# SH3BP5 (SH3 domain-binding protein 5), Homo sapiens

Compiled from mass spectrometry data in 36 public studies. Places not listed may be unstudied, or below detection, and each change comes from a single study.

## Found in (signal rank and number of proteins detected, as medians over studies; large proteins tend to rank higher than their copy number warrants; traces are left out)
chorionic villi: no. 820 of 1500 (1 study)
liver sinusoidal endothelial cells: no. 2600 of 6800 (1 study)
soleus muscle: no. 3500 of 5800 (1 study)
RKO cells: no. 3500 of 5200 (1 study)
synovial membrane: no. 4000 of 7000 (1 study)
K562 cells: no. 3900 of 6100 (1 study)
ovarian tumor: no. 4300 of 7300 (1 study)
293T cells: no. 4700 of 7600 (1 study)
293T cells (Homo sapiens with Severe acute respiratory syndrome coronavirus 2): no. 4700 of 7600 (1 study)
THP-1 macrophages: no. 4600 of 7100 (1 study)
embryoid bodies: no. 5100 of 8900 (1 study)
SH-SY5Y cells: no. 5300 of 8700 (1 study)
MelJuSo cells: no. 4600 of 6700 (1 study)
mesangial cells: no. 4700 of 6800 (1 study)
mesenchymal stem cells: no. 4800 of 6800 (1 study)
Huh7 cells: no. 5100 of 7600 (1 study)
Huh7 cells (Homo sapiens with Severe acute respiratory syndrome coronavirus 2): no. 5100 of 7600 (1 study)
KCNR cells: no. 5600 of 8700 (1 study)
Mast97 cells: no. 5600 of 8700 (1 study)
MAST109 cells: no. 5700 of 8700 (1 study)

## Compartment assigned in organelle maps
cytosol: U2OS cells, NCI-H1975 cells, NCI-H2009 cells, NCI-H727 cells

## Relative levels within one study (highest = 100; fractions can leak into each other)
MCF7 cells 100, LCC2 cells 97, HCC1187 cells 94, HCC70 cells 80, down to BT-549 cells 42
MCF7 cells 100, MDA-MB-157 cells 56, BT-20 cells 52, CAL-51 cells 47, down to SUM149PT cells 28
MOLT-17 cells 100, TALL-104 cells 97, CCRF-HSB-2 cells 89, CCRF-SB cells 85, down to COG-LL-319h cells 27

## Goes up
Torin plus CK2 inhibitor vs Torin alone, in cultured human cells (FamC set): 1.5-fold (n=4)
Torin plus ATR inhibitor vs Torin alone, in cultured human cells (FamC set): 1.3-fold (n=4)
embryoid body differentiation vs undifferentiated stem cells, in embryoid bodies differentiated from human HS980 embryonic stem cells vs human HS980 embryonic stem cells: 3.2-fold (n=3)
BRG1 knockout after 8 months vs early time point, in human HCT116 colorectal cancer cells: 1.4-fold (n=2)
MG132 vs DMSO in complete medium, in human HEK293T cells: 2.4-fold (n=4)
MG132 vs DMSO in cysteine-free medium, in human HEK293T cells: 2.4-fold (n=4)
MG132 (from 2 h after infection) vs no MG132, in vaccinia virus infection at 12 h, in human HFFF-TERT fibroblasts: 1.7-fold (n=3)
Torin2 (24 h) vs DMSO, in human HMC3 microglial cells: 2.2-fold (n=3)
8 uM Bortezomib (4 h) vs untreated, proliferative cells, in human IMR90 lung fibroblasts: 1.7-fold (n=4)
8 uM Bortezomib (4 h) vs untreated, senescent cells, in human IMR90 lung fibroblasts: 1.6-fold (n=4)
imatinib vs untreated in K562, in human K562 chronic myeloid leukemia cells and their imatinib-resistant derivative ImR: 1.5-fold (n=4)
JPH203 plus MK-2206 vs JPH203 alone, in human MIA PaCa-2 pancreatic cancer cells: 1.4-fold (n=3)
pomalidomide (24 h) vs DMSO, in human MM.1S multiple myeloma cells: 1.5-fold (n=2)
YKL-06-102 (24 h) vs DMSO, in human MM.1S multiple myeloma cells: 1.5-fold (n=2)
12 h after enzymatic dissociation vs undissociated monolayer, in human induced pluripotent stem cell-derived retinal pigment epithelium monolayers: 1.5-fold (n=3)
48 h after enzymatic dissociation vs undissociated monolayer, in human induced pluripotent stem cell-derived retinal pigment epithelium monolayers: 1.3-fold (n=3)
rosiglitazone vs DMSO (8 days), in in vitro differentiated human SGBS adipocytes: 1.8-fold (n=3)
differentiation for 10 days vs undifferentiated, wild type, in human SH-SY5Y neuroblastoma cells: 1.7-fold (n=3)

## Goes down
A. baumannii outer membrane vesicles (100 μg/ml, 3 h) vs PBS, in human A549 lung epithelial cells: 2-fold (n=5)
EBV infection (7 days) vs uninfected, in primary B cells isolated from human peripheral blood and cultured: 1.8-fold (n=3)
EBV infection (14 days) vs uninfected, in primary B cells isolated from human peripheral blood and cultured: 1.8-fold (n=3)
EBV infection (28 days) vs uninfected, in primary B cells isolated from human peripheral blood and cultured: 1.7-fold (n=3)
imatinib-resistant ImR vs parental K562, both drug-free, in human K562 chronic myeloid leukemia cells and their imatinib-resistant derivative ImR: 1.7-fold (n=4)
MALAT1 knockdown vs negative control, in human LM3 hepatocellular carcinoma cells: quantified only in control (n=3)
tamoxifen-resistant (TAMR) vs parental, both serum-starved and unstimulated, in human MCF7 breast cancer cells: 2.7-fold (n=3)
10 µM TBBPA vs DMSO (8 days), in in vitro differentiated human SGBS adipocytes: 1.7-fold (n=4)
MVA infection with cytosine arabinoside (12 h) vs mock-infected (12 h), in PMA-differentiated human THP-1 macrophages: 1.3-fold (n=2)
heat-inactivated MVA (12 h) vs mock-infected (12 h), in PMA-differentiated human THP-1 macrophages: 1.5-fold (n=2)

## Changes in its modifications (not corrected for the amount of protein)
S407 phosphorylation (O60239): CRP-XL (10 µg/ml, 5 min) vs resting, in washed blood platelets from healthy adult volunteers: 2.6-fold higher (n=5)
S410 phosphorylation (O60239): vvDD-IL2 vaccinia virus infection vs mock, in human PANC-1 pancreatic carcinoma cells: 1.4-fold higher (n=4)